Library-matched compounds in a crude culture extract of the citrus fungus Epicoccum nigrum

Epicoccum nigrum is a common filamentous fungus. This strain was isolated from Florida citrus trees under heavy pressure from huanglongbing (HLB, citrus greening) and was chosen because it inhibits Liberibacter crescens, a culturable relative of the HLB bacterium, in vitro. The fungus was grown for a week in liquid culture, both in light and in darkness, and the whole culture was extracted with solvent. Compounds were named by matching fragmentation spectra to public libraries.

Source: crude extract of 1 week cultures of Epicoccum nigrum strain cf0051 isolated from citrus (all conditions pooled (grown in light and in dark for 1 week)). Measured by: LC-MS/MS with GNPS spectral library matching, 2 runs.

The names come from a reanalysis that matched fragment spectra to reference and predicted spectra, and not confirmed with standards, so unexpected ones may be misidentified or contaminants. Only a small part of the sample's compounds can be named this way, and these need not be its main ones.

{"Name": "Cyclo(Trp-Pro)", "Runs found in": "2/2"}
{"Name": "Lumichrome", "Runs found in": "2/2"}
{"Name": "N,N'-Diacetylcadaverine", "Runs found in": "2/2"}
{"Name": "Dihydroactinidiolide", "Runs found in": "1/2"}
{"Name": "Indole-3-carboxylic acid", "Runs found in": "1/2"}
{"Name": "N-Acetyltryptophan", "Runs found in": "1/2"}
{"Name": "Phe-C4:0", "Runs found in": "1/2"}

Tryptophan-derived compounds stand out: cyclo(Trp-Pro), a diketopiperazine also known as brevianamide F and a common fungal secondary metabolite, together with indole-3-carboxylic acid and N-acetyltryptophan. Lumichrome, a breakdown product of riboflavin, could come from the growth medium as well as from the fungus. These are library matches from a crude extract, so the list is short and the names are tentative.